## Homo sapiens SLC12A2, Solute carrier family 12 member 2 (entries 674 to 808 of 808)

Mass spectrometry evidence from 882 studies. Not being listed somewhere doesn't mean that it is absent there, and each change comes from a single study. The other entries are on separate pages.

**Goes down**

* dexamethasone (1 µM, 48 h) vs untreated — human A549 lung adenocarcinoma cells — 2.1-fold (n=4)
* cisplatin vs dimethylformamide vehicle — human A549 lung carcinoma cells — 1.9-fold (n=5)
* tubercidin vs DMSO, SARS-CoV infected — human A549-ACE2 cells — 1.5-fold (n=4)
* tubercidin vs DMSO, SARS-CoV-2 infected — human A549-ACE2 cells — 1.5-fold (n=4)
* 20 µM E2 vs untreated — human BT474 breast cancer cells — 1.6-fold (n=4)
* RS-35d (20 µM, 24 h) vs DMSO vehicle — human BxPC-3 pancreatic ductal adenocarcinoma cells — 2.3-fold (n=3)
* ancestral SARS-CoV-2 (3 days) vs UV-inactivated ancestral virus — human Calu-3 lung adenocarcinoma cells — 1.4-fold (n=3)
* ancestral SARS-CoV-2 (3 days) vs not infected — human Calu-3 lung adenocarcinoma cells — 1.4-fold (n=3)
* alpha variant SARS-CoV-2 (3 days) vs not infected — human Calu-3 lung adenocarcinoma cells — 1.5-fold (n=3)
* ancestral SARS-CoV-2 (7 days) vs UV-inactivated ancestral virus — human Calu-3 lung adenocarcinoma cells — 1.5-fold (n=3); this study has 2 more such comparisons
* colorectal cancer vs adenoma — colorectal carcinoma tissue vs colorectal adenoma tissue — 2.6-fold (n=30)
* covalent PIN1 inhibitor CL41 vs DMSO — cultured human cells — 1.3-fold (n=2)
* 30 days of differentiation vs undifferentiated stem cells — human neocortex-derived neuroepithelial stem cell cultures — 1.6-fold (n=3)
* 60 days of differentiation vs undifferentiated stem cells — human neocortex-derived neuroepithelial stem cell cultures — 1.6-fold (n=3)
* 90 days of differentiation vs undifferentiated stem cells — human neocortex-derived neuroepithelial stem cell cultures — 2-fold (n=3)
* rosiglitazone vs solvent control — adipocytes differentiated in culture from stromal vascular fraction cells of human subcutaneous adipose tissue — 1.7-fold (n=7)
* miR-195-5p mimic vs negative control mimic — human DLD-1 colorectal cancer cells — 1.6-fold (n=3)
* miR-497-5p mimic vs negative control mimic — human DLD-1 colorectal cancer cells — 1.9-fold (n=3)
* DAP5 shRNA knockdown vs non-targeting shRNA — human H9 embryonic stem cells grown on Matrigel after passage on mouse feeder fibroblasts — 1.6-fold (n=4)
* TGFB1 (10 ng/mL, 48 h) vs untreated — human HCCLM3 hepatocellular carcinoma cells — 2.1-fold (n=3)
* miR-195-5p mimic vs negative control mimic — human HCT116 colorectal cancer cells — 3.5-fold (n=3)
* auxin-induced UPF1 depletion (24 h) vs DMSO — human HCT116 cells with auxin-inducible degron-tagged UPF1 — 2.1-fold (n=4)
* indisulam (24 h) vs DMSO — human HCT116 cells — 2.5-fold (n=6)
* MRPS31 knockout vs wild type — human HEK293 cells — 1.5-fold (n=4)
* COX6B1 knockout vs wild type — human HEK293 cells — 2-fold (n=3)
* hypoxia (1% O2, 1 week) vs normoxia (21% O2) — human HEK293 wild-type cells — 1.8-fold (n=3)
* chronic heat stress 39 °C for 4 days vs 37 °C, Hsp90α knockout — human HEK293T cells — 1.6-fold (n=3)
* PNPLA3-I148M vs wild-type PNPLA3 — human Hep3B hepatoma cells with endogenous PNPLA3 (HiBiT-tagged) — 1.4-fold (n=8)
* HNF4A SUMO consensus motif mutant (K365R, D367A) vs wild type, at day 9 — hepatic progenitor cells (day 9 of differentiation) derived from human embryonic stem cells — 2.2-fold (n=4)
* vaccinia virus infection (18 h) vs mock — human HFFF-TERT fibroblasts, cell-surface glycoprotein enrichment — 1.6-fold (n=2)
* PSTK knockout vs wild type — human HT-1080 cells — 1.7-fold (n=5)
* PSTK knockout vs wild type, both treated with BSO — human HT-1080 cells — 1.6-fold (n=5)
* 25 µM mitragynine (24 h) vs DMSO vehicle — human HT-29 colorectal adenocarcinoma cells — 2-fold (n=5)
* 50 µM mitragynine (24 h) vs DMSO vehicle — human HT-29 colorectal adenocarcinoma cells — 2.3-fold (n=5)
* hydrogen peroxide (2 h, lysed 24 h later) vs untreated — proliferative early-passage human IMR90 lung fibroblasts — 1.6-fold (n=3)
* induced hepatocytes vs iPSCs, both control — induced hepatocytes differentiated from human iPSCs in culture vs human induced pluripotent stem cells — 2.6-fold (n=5)
* iPSC 201B7 vs parental dermal fibroblasts — human induced pluripotent stem cells 201B7 vs human dermal fibroblasts HDF1388 in culture — 1.7-fold (n=3)
* day 60 vs day 5 of maturation, wild type — human iPSC-derived cardiomyocytes — 14-fold (n=3)
* passage 0 vs day 17 of differentiation — human induced pluripotent stem cells differentiated into keratinocytes in culture — 3.4-fold (n=5)
* day 4 of differentiation vs day 0 iPSCs — human Ff-I01 iPSCs differentiated into hepatocyte-like cells in 2D culture — 1.4-fold (n=2)
* day 21 of differentiation vs day 0 iPSCs — human Ff-I01 iPSCs differentiated into hepatocyte-like cells in 2D culture — 1.9-fold (n=3)
* apical-out suspension culture vs Matrigel culture, both in differentiation medium for 6 days — human jejunal enteroids derived from adult stem cells — 80-fold (n=4)
* hepatocellular carcinoma vs intrahepatic cholangiocarcinoma on normal liver — fresh-frozen tumour tissue from patients with liver or bile duct cancers — 4-fold (n=6)
* MALAT1 knockdown vs negative control — human LM3 hepatocellular carcinoma cells — 1.7-fold (n=3)
* CL1-5 cell line vs CL1-0 cell line — membrane proteins from human lung adenocarcinoma cell lines — 1.9-fold (n=3)
* squamous cell carcinoma vs adenocarcinoma — early-stage non-small cell lung cancer tumours — 1.3-fold (n=32)
* large cell carcinoma vs adenocarcinoma — early-stage non-small cell lung cancer tumours — 1.4-fold (n=22)
* TGF-β1 (10 days) vs untreated — human MCF10A cells — 1.3-fold (n=2)
* Melbourne Medium vs conventional DMEM, both in 2D culture — human MCF-7 breast cancer cells — 1.5-fold (n=4)
* human plasma-like medium vs conventional DMEM, both in 2D culture — human MCF-7 breast cancer cells — 1.7-fold (n=4)
* CD44 siRNA knockdown vs control — human MDA-MB-231 breast cancer cells — 1.3-fold (n=3)
* Melbourne Medium vs conventional DMEM, both in 2D culture — human MDA-MB-231 breast cancer cells — 2.3-fold (n=4)
* MDA-MB-231 triple-negative breast cancer cells vs non-tumorigenic MCF-10A cells — human MDA-MB-231 breast cancer cells vs human MCF-10A breast epithelial cells — 15-fold (n=9)
* HPV8 E7 expression vs empty vector — human N/TERT keratinocytes grown on fibronectin-coated dishes for 96 h — 1.5-fold (n=6)
* castration-resistant VCaP-CR vs hormone-naive VCaP tumours — orthotopic tumours from human VCaP prostate cancer cells grown in the prostate of male nude mice — 1.9-fold (n=3)
* STAU1 knockdown vs control — human RD embryonal rhabdomyosarcoma cells — 1.8-fold (n=3)
* enlarged cells vs contact-inhibited cells, both in palbociclib for 6 days — human RPE1 cells arrested in G1 with palbociclib — 1.3-fold (n=3)
* rosiglitazone vs DMSO (4 days) — in vitro differentiated human SGBS adipocytes — 1.5-fold (n=4)
* rosiglitazone vs DMSO (8 days) — in vitro differentiated human SGBS adipocytes — 1.6-fold (n=3)
* 7 days after wounding vs 1 day after wounding — full-thickness skin biopsies from leg wounds of healthy older adults — 1.7-fold (n=14)
* acidic pH 6.4 vs pH 7.4, both in hypoxia — human SW1222 colorectal cancer cells — 2.3-fold (n=3)
* miR-497-5p mimic vs negative control mimic — human SW480 colorectal cancer cells — 1.6-fold (n=3)
* MS chronic inactive lesion vs control white matter — laser-microdissected formalin-fixed post-mortem human brain tissue — 5.4-fold (n=3)
* MS chronic inactive lesion vs MS periplaque white matter — laser-microdissected formalin-fixed post-mortem human brain tissue — 5.6-fold (n=3)

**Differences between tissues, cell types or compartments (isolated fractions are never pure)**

* density fraction 8 vs fraction 1 — extracellular vesicles isolated by density gradient from postmortem brain tissue of individuals with Alzheimer's disease — 1.8-fold higher (n=5)
* P1 subpopulation vs unfractionated bulk sEVs — Homo sapiens cardiac progenitor cells extracellular vesicles — 4.2-fold higher (n=4)
* P1 vs P2 subpopulation — small extracellular vesicles from human cardiac progenitor cell cultures, SEC-separated — 3.1-fold higher (n=4)
* P3 vs P2 subpopulation — small extracellular vesicles from human cardiac progenitor cell cultures, SEC-separated — 2-fold lower (n=4)
* membrane/organelle fraction vs cytosol, resting cells — Homo sapiens CD4+ T cells — 2-fold higher (n=3)
* nucleus vs cytoplasm in mock-infected cells — Homo sapiens cultured cells — 3.3-fold lower (n=4)
* exomeres vs extracellular vesicle pellet, 2D culture — conditioned medium of human DiFi colorectal cancer cells — 51-fold lower (n=3)
* supermeres vs extracellular vesicle pellet, 2D culture — conditioned medium of human DiFi colorectal cancer cells — quantified only in EV pellet 2D (n=3)
* exomeres vs extracellular vesicle pellet, 3D culture — conditioned medium of human DiFi colorectal cancer cells — quantified only in EV pellet 3D (n=3)
* supermeres vs extracellular vesicle pellet, 3D culture — conditioned medium of human DiFi colorectal cancer cells — quantified only in EV pellet 3D (n=3)
* non-vesicular fraction vs small EVs — conditioned medium of human DiFi colorectal cancer cells grown in a 3D hollow-fiber bioreactor — 74-fold lower (n=4)
* plasma membrane vs crude membrane in HBMEC/ciB cells — Homo sapiens HBMEC/ciB cells — 1.5-fold higher (n=3)
* HBMEC/ciB vs hCMEC/D3 plasma membrane — Homo sapiens plasma membrane — 2.7-fold higher (n=3)
* plasma membrane vs crude membrane in hCMEC/D3 cells — Homo sapiens hCMEC/D3 cells — 1.8-fold higher (n=3)
* immortalized HCMEC/D3 cells vs primary HBMVEC — Homo sapiens — 1.7-fold lower (n=3)
* HCT116 vs HCT15 cells, both with BSA vehicle — Homo sapiens — 3.8-fold lower (n=6)
* nuclear fraction vs cytoplasmic fraction — Homo sapiens HEK293F cells — 1.8-fold higher (n=4)
* hepatic stellate cells vs hepatocytes — Homo sapiens — quantified only in Stellate cells (n=3)
* HepG2 cells vs PH5CH hepatocytes — Homo sapiens — 2-fold lower (n=3)
* HT-29 cells vs iPSCs — Homo sapiens — 8.4-fold higher (n=3)
* Huh-7 Lunet hepatoma cells vs HEK293 cells — Homo sapiens — 2.5-fold higher (n=4)
* HUVECs vs iPSCs — Homo sapiens — 1.9-fold higher (n=3)
* KURAMOCHI vs OVSAHO cells — Homo sapiens — 3.1-fold lower (n=6)
* KURAMOCHI vs NIHOVCAR3 cells — Homo sapiens — 3.9-fold lower (n=6)
* KURAMOCHI vs CAOV3 cells — Homo sapiens — 3.1-fold lower (n=6)
* CD44-negative GLAST-negative oligodendrocyte-like cells vs CD44-positive GLAST-positive astrocyte-like cells — sorted cells of the IDH1-mutant astrocytoma-derived line LGG275 after growth factor withdrawal — 2.6-fold lower (n=3)
* MCF-7 vs HEK293 cells — Homo sapiens — 3.3-fold higher (n=3)
* nucleus vs whole cell input — human neural stem cells — 2-fold higher (n=4)
* nucleus vs cytosol — human neural stem cells — 2.6-fold higher (n=4)
* ductal organoids vs exocrine tissue — Homo sapiens — 19-fold higher (n=2)
* RKO cells vs iPSCs — Homo sapiens — 2-fold higher (n=3)
* small extracellular vesicles vs cell lysate — human SW620 colorectal cancer cells — 7.2-fold higher (n=3)
* large extracellular vesicles vs cell lysate — human SW620 colorectal cancer cells — 8.8-fold higher (n=3)
* small membrane-bound remnants vs cell lysate — human SW620 colorectal cancer cells — 3.7-fold higher (n=3)
* extracellular vesicles vs whole cell lysate — Homo sapiens trophectoderm stem cells — 25-fold higher (n=6)
* purified myelin vs white matter homogenate — Homo sapiens white matter — 3.8-fold higher (n=2)
* white matter vs cortex in control brain — laser-microdissected formalin-fixed post-mortem human brain tissue — 2.7-fold higher (n=3)

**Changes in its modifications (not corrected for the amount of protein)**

* K280 ubiquitylation (GlyGly on lysine) (P55011): atrial fibrillation vs sinus rhythm — left atrial appendage tissue of patients undergoing cardiac valve surgery — 1.5-fold higher (n=3)
* K971 ubiquitination (GlyGly-Lys) (P55011): SARS-CoV-2 infection (24 h) vs mock — human A549-ACE2 cells — 4.7-fold higher (n=4)
* S123 phosphorylation (P55011): 10% serum (10 min) vs untreated — human HaCaT cells — 1.8-fold lower (n=4)
* S242 phosphorylation (P55011): 30 min anti-IgM stimulation vs unstimulated, both with DMSO solvent — human BL-2 Burkitt lymphoma cells — 1.5-fold higher (n=2)
* S242 phosphorylation (P55011): 10% serum (10 min) vs untreated — human DLD-1 cells — 2.3-fold higher (n=4)
* S77 phosphorylation (P55011): 10% serum (10 min) vs untreated — human cardiac myocytes (HCM) in culture — 2.1-fold higher (n=4)
* S77 phosphorylation (P55011): VEGFA (5 min) vs untreated — human coronary artery endothelial cells in culture — quantified only in VEGFA 5 min (n=4)
* S77 phosphorylation (P55011): Prostetin (250 nM, 1 h) vs DMSO, both stimulated with bFGF — human D425 medulloblastoma cells — 1.5-fold lower (n=3)
* S77 phosphorylation (P55011): 10% serum (10 min) vs untreated — human DLD-1 cells — 2-fold higher (n=4)
* S77 phosphorylation (P55011): 10% serum (10 min) vs untreated — human HaCaT cells — 9.9-fold higher (n=4)
* S77 phosphorylation (P55011): 10% serum (10 min) vs untreated — human ML-1 cells — 5.5-fold higher (n=4)
* S939 phosphorylation (P55011): MRTX1257 (24 h) vs DMSO — human NCI-H358 lung cancer cells — 1.3-fold lower (n=4)
* S940 phosphorylation (P55011): MRTX1257 (24 h) vs DMSO — human NCI-H358 lung cancer cells — 1.3-fold lower (n=4)
* S940 phosphorylation (P55011): Salmonella infection (2 h) vs uninfected — human HCT116 cells — 2.4-fold higher (n=3)
* S940 phosphorylation (P55011): Salmonella infection for 2 h vs 30 min — human HCT116 cells — 1.6-fold higher (n=3)
* S940 phosphorylation (P55011): cisplatin for 24 h vs untreated, V5 control cells — human OVCAR5 ovarian cancer cells — 2.4-fold lower (n=4)
* S940 phosphorylation (P55011): cisplatin for 24 h vs untreated, V5-CT45 cells — human OVCAR5 ovarian cancer cells — 2.9-fold lower (n=4)
* S953 phosphorylation (P55011): 10% serum (10 min) vs untreated — human DLD-1 cells — 2.4-fold higher (n=4)
* S994 phosphorylation (P55011): Prostetin (250 nM, 1 h) vs DMSO, both stimulated with bFGF — human D425 medulloblastoma cells — 1.3-fold lower (n=3)
* T212 phosphorylation (P55011): 10% serum (10 min) vs untreated — human cardiac myocytes (HCM) in culture — 2.7-fold lower (n=4)
* T212 phosphorylation (P55011): 10% serum (10 min) vs untreated — human DLD-1 cells — 7.7-fold lower (n=4)
* T212 phosphorylation (P55011): 10% serum (10 min) vs untreated — human HaCaT cells — 2.1-fold higher (n=4)
* T212 phosphorylation (P55011): 10% serum (10 min) vs untreated — human ML-1 cells — 1.7-fold higher (n=4)
* T212 and/or T217 phosphorylation (P55011): PIM3 overexpression vs control — human liver cancer cells — 4.8-fold lower (n=3)
* T217 phosphorylation (P55011): 10% serum (10 min) vs untreated — human BT-474 cells — 1.7-fold lower (n=4)
* T217 phosphorylation (P55011): 10% serum (10 min) vs untreated — human DLD-1 cells — 2.7-fold lower (n=4)
* T217 phosphorylation (P55011): DYRK1A(WT)-SFB overexpression vs parental — human RPE-1 retinal pigment epithelial cells — 2.3-fold higher (n=4)
* T217 phosphorylation (P55011): kinase-dead DYRK1A(K188R)-SFB vs wild-type DYRK1A-SFB overexpression — human RPE-1 retinal pigment epithelial cells — 1.5-fold lower (n=4)
* T230 phosphorylation (P55011): 10% serum (10 min) vs untreated — human cardiac myocytes (HCM) in culture — 1.8-fold lower (n=4)
* T230 phosphorylation (P55011): 10% serum (10 min) vs untreated — human DLD-1 cells — 5.6-fold lower (n=4)
* T230 phosphorylation (P55011): 10% serum (10 min) vs untreated — human HaCaT cells — 2-fold higher (n=4)
* T230 phosphorylation (P55011): Salmonella infection (2 h) vs uninfected — human HCT116 cells — 1.6-fold higher (n=3)
* T230 phosphorylation (P55011): 10% serum (10 min) vs untreated — human ML-1 cells — 1.9-fold higher (n=4)
* T266 phosphorylation (P55011): 10 µM ALGERNON (72 h) vs untreated — human U251 glioblastoma cells — 1.9-fold higher (n=4)